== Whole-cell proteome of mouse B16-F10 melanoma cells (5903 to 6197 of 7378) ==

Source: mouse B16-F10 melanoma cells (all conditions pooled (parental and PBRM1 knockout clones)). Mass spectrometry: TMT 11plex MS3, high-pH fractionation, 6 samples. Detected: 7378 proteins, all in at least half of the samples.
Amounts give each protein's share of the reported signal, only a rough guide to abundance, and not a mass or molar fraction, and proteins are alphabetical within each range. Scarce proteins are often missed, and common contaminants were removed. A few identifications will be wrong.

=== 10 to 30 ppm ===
Aar2, Protein AAR2 homolog
Abhd17b, Alpha/beta hydrolase domain-containing protein 17B
Abhd4, (Lyso)-N-acylphosphatidylethanolamine lipase
Abi2, Abl interactor 2
Adgra3, Adhesion G protein-coupled receptor A3
Afmid, Kynurenine formamidase
Akt3, RAC-gamma serine/threonine-protein kinase
Alkbh6, Probable RNA/DNA demethylase ALKBH6
Ammecr1, Nuclear protein AMMECR1
Anapc11, Anaphase-promoting complex subunit 11
Ankrd27, Ankyrin repeat domain-containing protein 27
Ap4s1, AP-4 complex subunit sigma-1
Apbb2, Amyloid beta precursor protein binding family B member 2
Arl15, ADP-ribosylation factor-like protein 15
Arl6ip4, ADP-ribosylation factor-like protein 6-interacting protein 4
Asf1b, Histone chaperone ASF1B
Atg101, Autophagy-related protein 101
Atg9a, Autophagy-related protein 9A
Atp13a2, Polyamine-transporting ATPase 13A2
Atp6v1g1, V-type proton ATPase subunit G 1
Avpi1, Arginine vasopressin-induced protein 1
B4galt7, Beta-1,4-galactosyltransferase 7
Bad, Bcl2-associated agonist of cell death
Bcl7a, B-cell CLL/lymphoma 7 protein family member A
Bloc1s2, Biogenesis of lysosome-related organelles complex 1 subunit 2
Blzf1, Golgin-45
Bmpr1a, Bone morphogenetic protein receptor type-1A
Brd9, Bromodomain-containing protein 9
Brpf3, Bromodomain and PHD finger-containing protein 3
Btbd1, BTB/POZ domain-containing protein 1
Btbd3, BTB/POZ domain-containing protein 3
Card19, Caspase recruitment domain-containing protein 19
Casp9, Caspase-9
Cbx2, Chromobox protein homolog 2
Ccdc117, Coiled-coil domain-containing protein 117
Ccdc15, Coiled-coil domain-containing protein 15
Cdkn1a, Cyclin-dependent kinase inhibitor 1
Cenpk, Centromere protein K
Chd7, Chromodomain-helicase-DNA-binding protein 7
Chst12, Carbohydrate sulfotransferase 12
Ciao3, Cytosolic iron-sulfur assembly component 3
Clock, Circadian locomoter output cycles protein kaput
Cox11, Cytochrome c oxidase assembly protein COX11, mitochondrial
Crabp2, Cellular retinoic acid-binding protein 2
Csgalnact2, Chondroitin sulfate N-acetylgalactosaminyltransferase 2
Cyb5r4, Cytochrome b5 reductase 4
Cyp4f14, Leukotriene-B4 omega-hydroxylase 3
Daam2, Disheveled-associated activator of morphogenesis 2
Dagla, Diacylglycerol lipase-alpha
Dclk2, Serine/threonine-protein kinase DCLK2
Dcun1d2, DCN1-like protein 2
Def6, Differentially expressed in FDCP 6
Derpc, Decreased expression in renal and prostate cancer protein
Dnajc14, DnaJ homolog subfamily C member 14
Dnase2, Deoxyribonuclease-2-alpha
Dpy19l3, Protein C-mannosyl-transferase DPY19L3
Dpy19l4, Probable C-mannosyltransferase DPY19L4
Dvl2, Segment polarity protein dishevelled homolog DVL-2
Dync2li1, Cytoplasmic dynein 2 light intermediate chain 1
Eef2kmt, Protein-lysine N-methyltransferase EEF2KMT
Eif4e3, Eukaryotic translation initiation factor 4E type 3
Elf2, ETS-related transcription factor Elf-2
Emc6, ER membrane protein complex subunit 6
Enpp4, Bis(5'-adenosyl)-triphosphatase enpp4
Entpd5, Ectonucleoside triphosphate diphosphohydrolase 5
Entpd6, Ectonucleoside triphosphate diphosphohydrolase 6
Epha2, Ephrin type-A receptor 2
Espn, Espin
Fam3a, Protein FAM3A
Fancg, Fanconi anemia group G protein homolog
Fbxo45, F-box/SPRY domain-containing protein 1
Flvcr1, Choline/ethanolamine transporter FLVCR1
Fmn1, Formin-1
Fzd2, Frizzled-2
Gal3st2, Galactose-3-O-sulfotransferase 2
Galnt10, Polypeptide N-acetylgalactosaminyltransferase 10
Galnt4, Polypeptide N-acetylgalactosaminyltransferase 4
Gcsh, Glycine cleavage system H protein, mitochondrial
Gfpt2, Glutamine--fructose-6-phosphate aminotransferase [isomerizing] 2
Ggnbp2, Gametogenetin-binding protein 2
Gla, Alpha-galactosidase A
Glipr2, Golgi-associated plant pathogenesis-related protein 1
Glrx, Glutaredoxin-1
Gna12, Guanine nucleotide-binding protein subunit alpha-12
Gpbp1, Vasculin
Gpx4, Phospholipid hydroperoxide glutathione peroxidase GPX4
Gramd1b, Protein Aster-B
Gstcd, Glutathione S-transferase C-terminal domain-containing protein
Gtpbp2, GTP-binding protein 2
H2ac20, Histone H2A type 2-C
Hexim2, Protein HEXIM2
Hook2, Protein Hook homolog 2
Ifi35, Interferon-induced 35 kDa protein homolog
Ifit3, Interferon-induced protein with tetratricopeptide repeats 3
Ift52, Intraflagellar transport protein 52 homolog
Ift88, Intraflagellar transport protein 88 homolog
Iftap, Intraflagellar transport-associated protein
Ing4, Inhibitor of growth protein 4
Ints15, Integrator complex subunit 15
Iqce, IQ domain-containing protein E
Jade1, Protein Jade-1
Kansl1, KAT8 regulatory NSL complex subunit 1
Kansl2, KAT8 regulatory NSL complex subunit 2
Kat5, Histone acetyltransferase KAT5
Katnal1, Katanin p60 ATPase-containing subunit A-like 1
Kctd3, BTB/POZ domain-containing protein KCTD3
Klhl11, Kelch-like protein 11
Krit1, Krev interaction trapped protein 1
L3mbtl3, Lethal(3)malignant brain tumor-like protein 3
Lin37, Protein lin-37 homolog
Lin54, Protein lin-54 homolog
Lipt1, Lipoyl amidotransferase LIPT1, mitochondrial
Lipt2, Octanoyl-[acyl-carrier-protein]:protein N-octanoyltransferase LIPT2, mitochondrial
Lpgat1, Acyl-CoA:lysophosphatidylglycerol acyltransferase 1
Lrrc20, Leucine-rich repeat-containing protein 20
Lrrc8d, Volume-regulated anion channel subunit LRRC8D
Macrod1, ADP-ribose glycohydrolase MACROD1
Map3k11, Mitogen-activated protein kinase kinase kinase 11
Map3k2, Mitogen-activated protein kinase kinase kinase 2
Mapkap1, Target of rapamycin complex 2 subunit MAPKAP1
Mast3, Microtubule-associated serine/threonine-protein kinase 3
Mau2, MAU2 chromatid cohesion factor homolog
Mcfd2, Multiple coagulation factor deficiency protein 2 homolog
Med11, Mediator of RNA polymerase II transcription subunit 11
Med12l, Mediator of RNA polymerase II transcription subunit 12-like protein
Med19, Mediator of RNA polymerase II transcription subunit 19
Mef2d, Myocyte-specific enhancer factor 2D
Metap1d, Methionine aminopeptidase 1D, mitochondrial
Mfap3, Microfibril-associated glycoprotein 3
Mgrn1, E3 ubiquitin-protein ligase MGRN1
Mief1, Mitochondrial dynamics protein MID51
Mknk1, MAP kinase-interacting serine/threonine-protein kinase 1
Mlf2, Myeloid leukemia factor 2
Mmaa, Methylmalonic aciduria type A homolog, mitochondrial
Mns1, Meiosis-specific nuclear structural protein 1
Mospd2, Motile sperm domain-containing protein 2
Mpzl1, Myelin protein zero-like protein 1
Mreg, Melanoregulin
Mrnip, MRN complex-interacting protein
Mrps18a, Large ribosomal subunit protein mL66
Mtfp1, Mitochondrial fission process protein 1
Mtmr4, Phosphatidylinositol-3,5-bisphosphate 3-phosphatase MTMR4
Mvb12b, Multivesicular body subunit 12B
Mzt2, Mitotic-spindle organizing protein 2
Nars2, Asparaginyl-tRNA synthetase
Nat9, Alpha/beta-tubulin-N-acetyltransferase 9
Ndfip1, NEDD4 family-interacting protein 1
Ndufa3, NADH dehydrogenase [ubiquinone] 1 alpha subcomplex subunit 3
Ndufaf6, NADH dehydrogenase (ubiquinone) complex I, assembly factor 6
Net1, Neuroepithelial cell-transforming gene 1 protein
Nfat5, Nuclear factor of activated T-cells 5
Nipa2, Magnesium transporter NIPA2
Noct, Nocturnin
Nopchap1, NOP protein chaperone 1
Nprl3, GATOR1 complex protein NPRL3
Nr2c1, Nuclear receptor subfamily 2 group C member 1
Ogfod3, 2-oxoglutarate and iron-dependent oxygenase domain-containing protein 3
Opa3, Optic atrophy 3 protein homolog
Ormdl2, ORM1-like protein 2
Pabir1, P2R1A-PPP2R2A-interacting phosphatase regulator 1
Paip2b, Polyadenylate-binding protein-interacting protein 2B
Palld, Palladin
Parp10, Protein mono-ADP-ribosyltransferase PARP10
Pde4a, 3',5'-cyclic-AMP phosphodiesterase 4A
Pdgfrb, Platelet-derived growth factor receptor beta
Pdp1, [Pyruvate dehydrogenase [acetyl-transferring]]-phosphatase 1, mitochondrial
Phf21a, PHD finger protein 21A
Phka2, Phosphorylase b kinase regulatory subunit alpha, liver isoform
Phlda1, Pleckstrin homology-like domain family A member 1
Phlpp2, PH domain leucine-rich repeat-containing protein phosphatase 2
Phykpl, 5-phosphohydroxy-L-lysine phospho-lyase
Pigq, Phosphatidylinositol N-acetylglucosaminyltransferase subunit Q
Pimreg, Protein PIMREG
Plekhm1, Pleckstrin homology domain-containing family M member 1
Pold4, DNA polymerase delta subunit 4
Polr1f, DNA-directed RNA polymerase I subunit RPA43
Polr2f, DNA-directed RNA polymerases I, II, and III subunit RPABC2
Pop5, Ribonuclease P/MRP protein subunit POP5
Ppm1h, Protein phosphatase 1H
Ppp2cb, Serine/threonine-protein phosphatase 2A catalytic subunit beta isoform
Prdm16, Histone-lysine N-methyltransferase PRDM16
Pros1, Vitamin K-dependent protein S
Pstk, L-seryl-tRNA(Sec) kinase
Q8BN57, Protein C3orf33 homolog
Rab4a, Ras-related protein Rab-4A
Rab4b, Ras-related protein Rab-4B
Rap2c, Ras-related protein Rap-2c
Rbm38, RNA-binding protein 38
Recql4, ATP-dependent DNA helicase Q4
Rgp1, RAB6A-GEF complex partner protein 2
Rhbdf2, Inactive rhomboid protein 2
Ric8b, Chaperone Ric-8B
Rin2, Ras and Rab interactor 2
Rmi1, RecQ-mediated genome instability protein 1
Rmnd5b, E3 ubiquitin-protein transferase RMND5B
Rnf121, E3 ubiquitin ligase Rnf121
Rnf130, E3 ubiquitin-protein ligase RNF130
Rnf185, E3 ubiquitin-protein ligase RNF185
Rps6kb2, Ribosomal protein S6 kinase beta-2
Rps6kc1, Ribosomal protein S6 kinase delta-1
Rrm2b, Ribonucleoside-diphosphate reductase subunit M2 B
Samtor, S-adenosylmethionine sensor upstream of mTORC1
Sap30, Histone deacetylase complex subunit SAP30
Sapcd2, Suppressor APC domain-containing protein 2
Sat2, Thialysine N-epsilon-acetyltransferase
Sbf2, Myotubularin-related protein 13
Sco1, Protein SCO1 homolog, mitochondrial
Selenoo, Protein adenylyltransferase SelO, mitochondrial
Septin5, Septin-5
Sesn3, Sestrin-3
Sft2d2, Vesicle transport protein SFT2B
Sfxn2, Sideroflexin-2
Sgce, Epsilon-sarcoglycan
Ska1, SKA complex subunit 1
Skt, Sickle tail protein
Slc15a4, Solute carrier family 15 member 4
Slc25a15, Mitochondrial ornithine transporter 1
Slc44a1, Choline transporter-like protein 1
Slc49a4, Solute carrier family 49 member 4
Smarca2, SWI/SNF-related matrix-associated actin-dependent regulator of chromatin subfamily A member 2
Smim7, Small integral membrane protein 7
Smyd3, Histone-lysine N-methyltransferase SMYD3
Snrnp35, U11/U12 small nuclear ribonucleoprotein 35 kDa protein
Snrpf, Small nuclear ribonucleoprotein F
Snupn, Snurportin-1
Sp2, Transcription factor Sp2
Speg, Striated muscle-specific serine/threonine-protein kinase
Spns1, Protein spinster homolog 1
Srd5a3, Polyprenal reductase
Srebf2, Sterol regulatory element-binding protein 2
Srxn1, Sulfiredoxin-1
St3gal1, CMP-N-acetylneuraminate-beta-galactosamide-alpha-2,3-sialyltransferase 1
St3gal4, CMP-N-acetylneuraminate-beta-galactosamide-alpha-2,3-sialyltransferase 4
Stard5, StAR-related lipid transfer protein 5
Stat2, Signal transducer and activator of transcription 2
Stxbp5, Syntaxin-binding protein 5
Suco, SUN domain-containing ossification factor
Suv39h1, Histone-lysine N-methyltransferase SUV39H1
Syne3, Nesprin-3
Sytl2, Synaptotagmin-like protein 2
Sytl4, Synaptotagmin-like protein 4
Taf1, Transcription initiation factor TFIID subunit 1
Taf11, Transcription initiation factor TFIID subunit 11
Taf12, Transcription initiation factor TFIID subunit 12
Tank, TRAF family member-associated NF-kappa-B activator
Tbc1d24, TBC1 domain family member 24
Thbs1, Thrombospondin-1
Thg1l, Probable tRNA(His) guanylyltransferase
Timmdc1, Complex I assembly factor TIMMDC1, mitochondrial
Tlr3, Toll-like receptor 3
Tmco6, Transmembrane and coiled-coil domain-containing protein 6
Tmem167a, Protein kish-A
Tmem177, Transmembrane protein 177
Tmsb10, Thymosin beta-10
Tnfrsf10b, Tumor necrosis factor receptor superfamily member 10B
Tob1, Protein Tob1
Tor2a, Torsin-2A
Tpm2, Tropomyosin beta chain
Tppp3, Tubulin polymerization-promoting protein family member 3
Tpst2, Protein-tyrosine sulfotransferase 2
Traf7, E3 ubiquitin-protein ligase TRAF7
Traip, E3 ubiquitin-protein ligase TRAIP
Trim27, Zinc finger protein RFP
Trim41, E3 ubiquitin-protein ligase TRIM41
Trim47, E3 ubiquitin-protein ligase TRIM47
Tspan14, Tetraspanin-14
Tspan3, Tetraspanin-3
Tstd3, Thiosulfate sulfurtransferase/rhodanese-like domain-containing protein 3
Tube1, Tubulin epsilon chain
Tyk2, Non-receptor tyrosine-protein kinase TYK2
Tyr, Tyrosinase
U2af1l4, Splicing factor U2AF 26 kDa subunit
Ubac1, Ubiquitin-associated domain-containing protein 1
Ube2d1, Ubiquitin-conjugating enzyme E2 D1
Ube3b, Ubiquitin-protein ligase E3B
Ube3d, E3 ubiquitin-protein ligase E3D
Ubxn2b, UBX domain-containing protein 2B
Ubxn8, UBX domain-containing protein 8
Uqcc5, Ubiquinol-cytochrome c reductase complex assembly factor 5
Usb1, U6 snRNA phosphodiesterase 1
Usf1, Upstream stimulatory factor 1
Usp45, Ubiquitin carboxyl-terminal hydrolase 45
Vps13b, Intermembrane lipid transfer protein VPS13B
Whr1, Winged helix repair factor 1
Zc3h10, Zinc finger CCCH domain-containing protein 10
Zc3h3, Zinc finger CCCH domain-containing protein 3
Zdhhc15, Palmitoyltransferase ZDHHC15
Zdhhc17, Palmitoyltransferase ZDHHC17
Zfand6, AN1-type zinc finger protein 6
Zkscan1, Zinc finger protein with KRAB and SCAN domains 1
Znf318, Zinc finger protein 318
Znf668, Zinc finger protein 668
Znf771, Zinc finger protein 771
Znhit3, Zinc finger HIT domain-containing protein 3
Zzz3, ZZ-type zinc finger-containing protein 3